Title: Macaca mulatta COL6A2 Collagen alpha-2(VI) chain [F6XD59]

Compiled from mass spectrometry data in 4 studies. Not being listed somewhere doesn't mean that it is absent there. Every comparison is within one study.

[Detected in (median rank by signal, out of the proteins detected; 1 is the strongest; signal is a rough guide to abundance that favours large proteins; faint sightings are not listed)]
- ovary: no. 15 of 4400 (1 study)
- uterus: no. 16 of 4800 (1 study)
- fallopian tube: no. 27 of 6400 (1 study)
- skin of back: no. 27 of 5300 (1 study)
- carotid artery: no. 33 of 4500 (1 study)
- femoral artery: no. 30 of 3500 (1 study)
- thyroid gland: no. 36 of 5000 (1 study)
- femoral vein: no. 31 of 3300 (1 study)
- stomach: no. 47 of 6600 (1 study)
- facial skin: no. 38 of 3400 (1 study)
- duodenum: no. 73 of 5900 (1 study)
- adrenal gland: no. 96 of 7100 (1 study)
- spleen: no. 120 of 6400 (1 study)
- thymus: no. 130 of 6800 (1 study)
- liver: no. 130 of 4900 (1 study)
- pituitary gland: no. 470 of 7200 (1 study)
- cerebrospinal fluid: no. 420 of 750 (1 study)
- seminal plasma: no. 860 of 1600 (1 study)

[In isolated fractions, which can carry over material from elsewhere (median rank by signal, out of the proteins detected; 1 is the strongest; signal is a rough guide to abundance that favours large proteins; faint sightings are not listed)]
- amniotic fluid, depleted of abundant proteins: no. 190 of 1300 (1 study)

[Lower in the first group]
- albumin-depleted amniotic fluid from pregnant rhesus macaques; gestation day 135 vs day 85: 1.3-fold (n=7)